Prx6c 1-Cys peroxiredoxin in Drosophila melanogaster [Q7JX87]

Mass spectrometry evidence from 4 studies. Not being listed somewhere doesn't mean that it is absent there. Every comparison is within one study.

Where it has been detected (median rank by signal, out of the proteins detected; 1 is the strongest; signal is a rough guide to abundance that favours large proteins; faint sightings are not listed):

- testis; rank 14 of 5700 (1 study)
- prepupa; rank 720 of 6900 (1 study)
- S2 cells (Drosophila melanogaster with Cricket paralysis virus); rank 340 of 1400 (1 study)
- S2 cells; rank 360 of 1400 (1 study)
- larva; rank 820 of 5100 (2 studies, 370 to 1300)

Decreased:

- Drosophila melanogaster prepupae; Lsp2 knockdown vs control: 1.7-fold (n=6)